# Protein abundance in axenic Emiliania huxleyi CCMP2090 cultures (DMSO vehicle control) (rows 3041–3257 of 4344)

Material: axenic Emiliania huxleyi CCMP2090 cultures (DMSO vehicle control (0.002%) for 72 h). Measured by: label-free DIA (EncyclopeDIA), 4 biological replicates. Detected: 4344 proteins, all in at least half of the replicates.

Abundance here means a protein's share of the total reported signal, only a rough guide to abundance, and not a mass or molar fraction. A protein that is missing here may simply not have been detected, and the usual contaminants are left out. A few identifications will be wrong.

| gene | description | share (ppm) | found in |
| --- | --- | --- | --- |
| EMIHUDRAFT_440801 | Cytochrome b561 domain-containing protein | 8.9 | 4/4 |
| EMIHUDRAFT_219362 | Saccharopine dehydrogenase NADP binding domain-containing protein | 8.9 | 4/4 |
| EMIHUDRAFT_369425 | Putative mitochondrial chaperone BCS1 | 8.9 | 4/4 |
| EMIHUDRAFT_455439 | WW domain-containing protein | 8.9 | 4/4 |
| EMIHUDRAFT_631954 | Rab-GAP TBC domain-containing protein | 8.9 | 4/4 |
| EMIHUDRAFT_103835 | Serine/threonine-protein phosphatase 2A activator | 8.9 | 4/4 |
| EMIHUDRAFT_71084 | Succinyl-CoA:3-ketoacid-coenzyme A transferase | 8.9 | 4/4 |
| EMIHUDRAFT_434421 | Uncharacterized protein | 8.8 | 4/4 |
| EMIHUDRAFT_254784 | Uncharacterized protein | 8.8 | 4/4 |
| EMIHUDRAFT_106145 | AB hydrolase-1 domain-containing protein | 8.8 | 4/4 |
| EMIHUDRAFT_69058 | Tubulin gamma chain | 8.8 | 4/4 |
| EMIHUDRAFT_104001 | Uncharacterized protein | 8.8 | 4/4 |
| EMIHUDRAFT_463707 | Fungal lipase-like domain-containing protein | 8.8 | 4/4 |
| EMIHUDRAFT_70748 | Sm domain-containing protein | 8.8 | 4/4 |
| EMIHUDRAFT_237066 | Uncharacterized protein | 8.7 | 4/4 |
| EMIHUDRAFT_426446 | CAAX prenyl protease | 8.7 | 4/4 |
| EMIHUDRAFT_469515 | Ribosome production factor 2 homolog | 8.7 | 4/4 |
| EMIHUDRAFT_202165 | Uncharacterized protein | 8.7 | 4/4 |
| EMIHUDRAFT_461107 | Fe2OG dioxygenase domain-containing protein | 8.7 | 4/4 |
| EMIHUDRAFT_468957 | ATP-dependent RNA helicase | 8.7 | 4/4 |
| EMIHUDRAFT_213822 | Uncharacterized protein | 8.6 | 4/4 |
| EMIHUDRAFT_452100 | peptidylprolyl isomerase | 8.6 | 4/4 |
| EMIHUDRAFT_463485 | PTM/DIR17-like Tudor domain-containing protein | 8.6 | 4/4 |
| EMIHUDRAFT_111554 | Amidohydrolase-related domain-containing protein | 8.6 | 4/4 |
| EMIHUDRAFT_459681 | Beta-lactamase-related domain-containing protein | 8.6 | 4/4 |
| EMIHUDRAFT_73582 | Ribokinase | 8.6 | 4/4 |
| EMIHUDRAFT_198903 | SCD domain-containing protein | 8.6 | 4/4 |
| EMIHUDRAFT_452503 | beta-glucosidase | 8.6 | 4/4 |
| EMIHUDRAFT_112845 | Nucleotide-diphospho-sugar transferase domain-containing protein | 8.6 | 4/4 |
| EMIHUDRAFT_100039 | Uncharacterized protein | 8.6 | 4/4 |
| EMIHUDRAFT_116355 | KOW domain-containing protein | 8.5 | 4/4 |
| EMIHUDRAFT_104185 | Probable beta-glucosidase G | 8.5 | 4/4 |
| EMIHUDRAFT_457301 | Selenoprotein O | 8.5 | 4/4 |
| EMIHUDRAFT_119779 | DUF6816 domain-containing protein | 8.5 | 4/4 |
| EMIHUDRAFT_194936 | Uncharacterized protein | 8.5 | 4/4 |
| EMIHUDRAFT_44361 | phosphatidate cytidylyltransferase | 8.5 | 4/4 |
| EMIHUDRAFT_206589 | Acetylserotonin O-methyltransferase-like protein | 8.5 | 4/4 |
| EMIHUDRAFT_432612 | Uncharacterized protein | 8.5 | 4/4 |
| EMIHUDRAFT_228476 | FHA domain-containing protein | 8.5 | 4/4 |
| EMIHUDRAFT_360443 | Inosine/uridine-preferring nucleoside hydrolase domain-containing protein | 8.5 | 4/4 |
| EMIHUDRAFT_439634 | Sulfotransferase domain-containing protein | 8.4 | 4/4 |
| EMIHUDRAFT_437046 | Uncharacterized protein | 8.4 | 4/4 |
| EMIHUDRAFT_471170 | Glycoside hydrolase family 13 N-terminal domain-containing protein | 8.4 | 4/4 |
| EMIHUDRAFT_453608 | Nucleotide-sugar transporter | 8.4 | 4/4 |
| EMIHUDRAFT_244613 | Deubiquitinating enzyme MINDY-3/4 conserved domain-containing protein | 8.4 | 4/4 |
| EMIHUDRAFT_457151 | Uncharacterized protein | 8.4 | 4/4 |
| EMIHUDRAFT_448297 | Histone deacetylase | 8.4 | 4/4 |
| EMIHUDRAFT_240195 | Uncharacterized protein | 8.4 | 4/4 |
| EMIHUDRAFT_60986 | Methyltransferase type 11 domain-containing protein | 8.3 | 4/4 |
| EMIHUDRAFT_213515 | Uncharacterized protein | 8.3 | 4/4 |
| EMIHUDRAFT_111848 | Bms1-type G domain-containing protein | 8.3 | 4/4 |
| EMIHUDRAFT_457453 | Methylosome subunit pICln | 8.3 | 4/4 |
| EMIHUDRAFT_124048 | Xylose isomerase-like TIM barrel domain-containing protein | 8.3 | 4/4 |
| EMIHUDRAFT_434457 | Large ribosomal subunit protein uL18c | 8.3 | 4/4 |
| EMIHUDRAFT_115519 | Mitochondrial outer membrane transport complex Sam37/metaxin N-terminal domain-containing protein | 8.3 | 4/4 |
| EMIHUDRAFT_220867 | Short chain dehydrogenase | 8.3 | 4/4 |
| EMIHUDRAFT_204568 | peptidylprolyl isomerase | 8.2 | 4/4 |
| EMIHUDRAFT_444845 | Cystatin domain-containing protein | 8.2 | 4/4 |
| EMIHUDRAFT_57959 | PITH domain-containing protein | 8.2 | 4/4 |
| EMIHUDRAFT_213096 | non-specific serine/threonine protein kinase | 8.1 | 4/4 |
| EMIHUDRAFT_215831 | WD repeat-containing protein 75 second beta-propeller domain-containing protein | 8.1 | 4/4 |
| EMIHUDRAFT_56659 | STEEP1 domain-containing protein | 8.1 | 4/4 |
| EMIHUDRAFT_353348 | Uncharacterized protein | 8.1 | 4/4 |
| EMIHUDRAFT_104830 | Trichome birefringence-like N-terminal domain-containing protein | 8.1 | 4/4 |
| EMIHUDRAFT_104634 | Thiol-disulfide oxidoreductase DCC | 8.1 | 4/4 |
| EMIHUDRAFT_454889 | Bromo domain-containing protein | 8 | 4/4 |
| EMIHUDRAFT_45068 | Putative proline synthetase co-transcribed protein | 8 | 4/4 |
| EMIHUDRAFT_450621 | Uncharacterized protein | 8 | 4/4 |
| EMIHUDRAFT_459937 | Uncharacterized protein | 8 | 4/4 |
| EMIHUDRAFT_364910 | Uncharacterized protein | 8 | 4/4 |
| EMIHUDRAFT_232633 | GST N-terminal domain-containing protein | 8 | 4/4 |
| EMIHUDRAFT_631910 | Arf-GAP domain-containing protein | 7.9 | 4/4 |
| EMIHUDRAFT_67341 | Protein arginine N-methyltransferase | 7.9 | 4/4 |
| EMIHUDRAFT_468291 | Cytochrome P450 | 7.9 | 4/4 |
| EMIHUDRAFT_444338 | PH domain-containing protein | 7.9 | 4/4 |
| EMIHUDRAFT_461256 | Uncharacterized protein | 7.9 | 4/4 |
| EMIHUDRAFT_114081 | Cobyrinic acid a,c-diamide synthase | 7.9 | 4/4 |
| EMIHUDRAFT_461585 | YrhK domain-containing protein | 7.9 | 4/4 |
| EMIHUDRAFT_374437 | Roadblock/LAMTOR2 domain-containing protein | 7.9 | 4/4 |
| EMIHUDRAFT_74181 | Gamma glutamate 5-kinase | 7.9 | 4/4 |
| EMIHUDRAFT_237490 | Uncharacterized protein | 7.8 | 4/4 |
| EHUX00137_LOCUS8263 | Uncharacterized protein | 7.8 | 4/4 |
| EMIHUDRAFT_209411 | Uncharacterized protein | 7.8 | 4/4 |
| EMIHUDRAFT_419045 | Choline dehydrogenase | 7.8 | 4/4 |
| EMIHUDRAFT_120600 | Cyclodeaminase/cyclohydrolase domain-containing protein | 7.8 | 4/4 |
| EMIHUDRAFT_195821 | CID domain-containing protein | 7.8 | 4/4 |
| EMIHUDRAFT_113324 | peptidylprolyl isomerase | 7.8 | 4/4 |
| EMIHUDRAFT_209880 | SOUL heme-binding protein | 7.8 | 4/4 |
| EMIHUDRAFT_372522 | Uncharacterized protein | 7.7 | 4/4 |
| EMIHUDRAFT_442873 | Uncharacterized protein | 7.7 | 4/4 |
| EMIHUDRAFT_454697 | J domain-containing protein | 7.7 | 4/4 |
| EMIHUDRAFT_434786 | NECAP PHear domain-containing protein | 7.7 | 4/4 |
| EMIHUDRAFT_211666 | Uncharacterized protein | 7.7 | 4/4 |
| EMIHUDRAFT_241660 | Sialate O-acetylesterase domain-containing protein | 7.7 | 4/4 |
| EMIHUDRAFT_450509 | Glycosyltransferase family 25 protein | 7.7 | 4/4 |
| EMIHUDRAFT_441606 | Endoplasmic reticulum oxidoreductin 1 | 7.7 | 4/4 |
| EMIHUDRAFT_68652 | isopentenyl-diphosphate Delta-isomerase | 7.6 | 4/4 |
| EMIHUDRAFT_455416 | Uncharacterized protein | 7.6 | 4/4 |
| EMIHUDRAFT_466145 | Tryptophan synthase beta chain-like PALP domain-containing protein | 7.6 | 4/4 |
| EMIHUDRAFT_456203 | beta-glucosidase | 7.6 | 4/4 |
| EMIHUDRAFT_117293 | Phospholipid/glycerol acyltransferase domain-containing protein | 7.6 | 4/4 |
| EMIHUDRAFT_358030 | Serine/threonine-protein phosphatase | 7.6 | 4/4 |
| EMIHUDRAFT_444279 | Choice-of-anchor I domain-containing protein | 7.6 | 4/4 |
| EMIHUDRAFT_316589 | acetate--CoA ligase | 7.6 | 4/4 |
| EMIHUDRAFT_437742 | Uncharacterized protein | 7.5 | 4/4 |
| EMIHUDRAFT_239482 | Uncharacterized protein | 7.5 | 4/4 |
| EMIHUDRAFT_218087 | Beta-lactamase-related domain-containing protein | 7.5 | 4/4 |
| EMIHUDRAFT_101420 | DUF218 domain-containing protein | 7.5 | 4/4 |
| EMIHUDRAFT_108829 | F-box domain-containing protein | 7.5 | 4/4 |
| EMIHUDRAFT_433336 | Kinase | 7.5 | 4/4 |
| EMIHUDRAFT_449273 | Neurotransmitter-gated ion-channel ligand-binding domain-containing protein | 7.5 | 4/4 |
| EMIHUDRAFT_196489 | Gfo/Idh/MocA-like oxidoreductase N-terminal domain-containing protein | 7.5 | 4/4 |
| EMIHUDRAFT_217003 | Nucleotide-diphospho-sugar transferase domain-containing protein | 7.4 | 4/4 |
| EMIHUDRAFT_447844 | Uncharacterized protein | 7.4 | 4/4 |
| EMIHUDRAFT_416815 | 3-mercaptopyruvate sulfurtransferase | 7.4 | 4/4 |
| EMIHUDRAFT_200596 | Uncharacterized protein | 7.4 | 4/4 |
| EMIHUDRAFT_453976 | 3'(2'),5'-bisphosphate nucleotidase | 7.4 | 4/4 |
| EMIHUDRAFT_111791 | Pyrroline-5-carboxylate reductase catalytic N-terminal domain-containing protein | 7.4 | 4/4 |
| EMIHUDRAFT_461094 | Xanthine dehydrogenase | 7.4 | 4/4 |
| EMIHUDRAFT_230371 | Uncharacterized protein | 7.3 | 4/4 |
| EMIHUDRAFT_435429 | TFIIE beta domain-containing protein | 7.3 | 4/4 |
| EMIHUDRAFT_70141 | RNA helicase | 7.3 | 4/4 |
| EMIHUDRAFT_464140 | GB1/RHD3-type G domain-containing protein | 7.3 | 4/4 |
| RFC3 | Putative clamp loading subunit replication factor C, 3 | 7.3 | 4/4 |
| EMIHUDRAFT_202843 | Uncharacterized protein | 7.3 | 4/4 |
| EMIHUDRAFT_104465 | Putative mitochondrial chaperone BCS1 | 7.3 | 4/4 |
| EMIHUDRAFT_106050 | DNA helicase | 7.3 | 4/4 |
| EMIHUDRAFT_464321 | Methylmalonic aciduria and homocystinuria type D protein | 7.2 | 4/4 |
| EMIHUDRAFT_209549 | Uncharacterized protein | 7.2 | 4/4 |
| VPS2A | Vacuolar protein sorting protein 2A | 7.2 | 4/4 |
| EMIHUDRAFT_453828 | protein-serine/threonine phosphatase | 7.2 | 4/4 |
| EMIHUDRAFT_234983 | UBX domain-containing protein | 7.2 | 4/4 |
| EMIHUDRAFT_446353 | Sulfotransferase domain-containing protein | 7.2 | 4/4 |
| EMIHUDRAFT_349539 | Rad21/Rec8-like protein N-terminal domain-containing protein | 7.2 | 4/4 |
| EMIHUDRAFT_428487 | ER membrane protein complex subunit 4 | 7.2 | 4/4 |
| EMIHUDRAFT_64696 | NADH:flavin oxidoreductase/NADH oxidase N-terminal domain-containing protein | 7.2 | 4/4 |
| EMIHUDRAFT_100153 | Uncharacterized protein | 7.2 | 4/4 |
| EMIHUDRAFT_462341 | Protein kinase domain-containing protein | 7.1 | 4/4 |
| EMIHUDRAFT_450562 | ENTH domain-containing protein | 7.1 | 4/4 |
| EMIHUDRAFT_434920 | EF-hand domain-containing protein | 7.1 | 4/4 |
| EMIHUDRAFT_462899 | J domain-containing protein | 7.1 | 4/4 |
| EMIHUDRAFT_212443 | Uncharacterized protein | 7.1 | 4/4 |
| EMIHUDRAFT_371857 | Kazal-like domain-containing protein | 7.1 | 4/4 |
| EMIHUDRAFT_231147 | Suppressor of forked domain-containing protein | 7.1 | 4/4 |
| EMIHUDRAFT_216961 | Methyltransferase domain-containing protein | 7.1 | 3/4 |
| EMIHUDRAFT_418018 | RNA helicase | 7.1 | 4/4 |
| EMIHUDRAFT_119450 | 1-alkyl-2-acetylglycerophosphocholine esterase | 7.1 | 4/4 |
| EMIHUDRAFT_450004 | Uncharacterized protein | 7.1 | 4/4 |
| EMIHUDRAFT_414421 | non-specific serine/threonine protein kinase | 7.1 | 4/4 |
| EMIHUDRAFT_62211 | DNA-directed RNA polymerase subunit | 7 | 4/4 |
| EMIHUDRAFT_225391 | C3H1-type domain-containing protein | 7 | 4/4 |
| EMIHUDRAFT_222411 | AB hydrolase-1 domain-containing protein | 7 | 4/4 |
| EMIHUDRAFT_421964 | GST C-terminal domain-containing protein | 7 | 4/4 |
| AMT13 | Putative ammonium transporter | 7 | 4/4 |
| EMIHUDRAFT_436849 | Uncharacterized protein | 7 | 4/4 |
| EMIHUDRAFT_206342 | Galactose oxidase | 7 | 4/4 |
| EMIHUDRAFT_463399 | FERM domain-containing protein | 7 | 4/4 |
| EMIHUDRAFT_210259 | Uncharacterized protein | 7 | 4/4 |
| EMIHUDRAFT_204773 | protein-ribulosamine 3-kinase | 7 | 4/4 |
| EMIHUDRAFT_463142 | SWIM-type domain-containing protein | 7 | 4/4 |
| EMIHUDRAFT_469919 | START domain-containing protein | 7 | 4/4 |
| EMIHUDRAFT_461605 | NADPH--hemoprotein reductase | 7 | 4/4 |
| EMIHUDRAFT_208964 | OCT domain-containing protein | 6.9 | 4/4 |
| EMIHUDRAFT_226880 | THO complex subunit 5 | 6.9 | 4/4 |
| EMIHUDRAFT_362873 | PPM-type phosphatase domain-containing protein | 6.9 | 4/4 |
| EMIHUDRAFT_114172 | J domain-containing protein | 6.9 | 4/4 |
| EMIHUDRAFT_207722 | FAD-binding PCMH-type domain-containing protein | 6.9 | 4/4 |
| EMIHUDRAFT_451313 | SAM domain-containing protein | 6.9 | 4/4 |
| EMIHUDRAFT_212476 | Uncharacterized protein | 6.9 | 4/4 |
| EMIHUDRAFT_466479 | FAD-binding domain-containing protein | 6.9 | 4/4 |
| ALDH4 | Putative aldehyde dehydrogenase | 6.9 | 4/4 |
| EMIHUDRAFT_438942 | Uncharacterized protein | 6.9 | 4/4 |
| EMIHUDRAFT_44810 | NADP-dependent oxidoreductase domain-containing protein | 6.8 | 4/4 |
| EMIHUDRAFT_222117 | Uncharacterized protein | 6.8 | 4/4 |
| EMIHUDRAFT_435044 | Uncharacterized protein | 6.8 | 4/4 |
| EMIHUDRAFT_441267 | Uncharacterized protein | 6.7 | 4/4 |
| EMIHUDRAFT_209205 | Uncharacterized protein | 6.7 | 4/4 |
| EMIHUDRAFT_442605 | VWFA domain-containing protein | 6.7 | 4/4 |
| A0A0D3KKM8 | Signal recognition particle receptor subunit alpha homolog | 6.7 | 4/4 |
| EMIHUDRAFT_418794 | Endoplasmic reticulum-Golgi intermediate compartment protein 3 | 6.7 | 4/4 |
| EMIHUDRAFT_432418 | RRM domain-containing protein | 6.7 | 4/4 |
| EMIHUDRAFT_202875 | Mini-chromosome maintenance complex-binding protein | 6.7 | 4/4 |
| EMIHUDRAFT_95635 | Peptidase M20 dimerisation domain-containing protein | 6.7 | 4/4 |
| EMIHUDRAFT_223878 | Uncharacterized protein | 6.7 | 4/4 |
| EMIHUDRAFT_70484 | Uncharacterized protein | 6.7 | 4/4 |
| EMIHUDRAFT_205413 | YABBY protein C-terminal domain-containing protein | 6.7 | 4/4 |
| EMIHUDRAFT_453551 | Uncharacterized protein | 6.7 | 4/4 |
| EMIHUDRAFT_443568 | Hepatocellular carcinoma-associated antigen 59-domain-containing protein | 6.7 | 4/4 |
| EMIHUDRAFT_464408 | Uncharacterized protein | 6.6 | 4/4 |
| EMIHUDRAFT_417528 | fructose-bisphosphatase | 6.6 | 4/4 |
| EMIHUDRAFT_455111 | 3-hydroxyisobutyryl-CoA hydrolase | 6.6 | 4/4 |
| EMIHUDRAFT_197905 | Peptidase A1 domain-containing protein | 6.6 | 4/4 |
| EMIHUDRAFT_199501 | Histone deacetylase domain-containing protein | 6.6 | 4/4 |
| EMIHUDRAFT_461387 | Protein kinase domain-containing protein | 6.6 | 4/4 |
| EMIHUDRAFT_77405 | Nucleotide-diphospho-sugar transferase domain-containing protein | 6.6 | 4/4 |
| EMIHUDRAFT_470649 | NIF3-like protein | 6.6 | 4/4 |
| EMIHUDRAFT_101229 | Ion transport domain-containing protein | 6.6 | 4/4 |
| EMIHUDRAFT_352637 | ABM domain-containing protein | 6.6 | 4/4 |
| EMIHUDRAFT_68064 | S1-like domain-containing protein | 6.6 | 4/4 |
| Sec1-1 | Sec1, SM superfamily protein | 6.6 | 4/4 |
| CHS1 | 3-ketoacyl-CoA synthase | 6.5 | 4/4 |
| EMIHUDRAFT_468203 | SMP-LTD domain-containing protein | 6.5 | 4/4 |
| EMIHUDRAFT_65119 | N-acetylneuraminate epimerase | 6.5 | 4/4 |
| EMIHUDRAFT_417285 | Fatty acid desaturase domain-containing protein | 6.5 | 4/4 |
| EMIHUDRAFT_351234 | Adhesin domain-containing protein | 6.4 | 4/4 |
| HXK2 | Phosphotransferase | 6.4 | 4/4 |
| EMIHUDRAFT_469229 | Nitric oxide synthase-interacting protein zinc-finger domain-containing protein | 6.4 | 4/4 |
| EMIHUDRAFT_115877 | PPIase cyclophilin-type domain-containing protein | 6.4 | 4/4 |
| ARG1 | Arginase | 6.4 | 4/4 |
| EMIHUDRAFT_467388 | Glutaredoxin domain-containing protein | 6.4 | 4/4 |
| EMIHUDRAFT_462238 | Uncharacterized protein | 6.4 | 4/4 |
| EMIHUDRAFT_119240 | GOLD domain-containing protein | 6.4 | 4/4 |
| EMIHUDRAFT_461898 | Uncharacterized protein | 6.4 | 4/4 |
| EMIHUDRAFT_461217 | Glycoside hydrolase family 31 N-terminal domain-containing protein | 6.4 | 4/4 |
| ATPVa2 | V-type proton ATPase subunit a | 6.3 | 4/4 |
| TPS1 | Alpha,alpha-trehalose-phosphate synthase | 6.3 | 4/4 |
| EMIHUDRAFT_464750 | Class I SAM-dependent methyltransferase | 6.3 | 4/4 |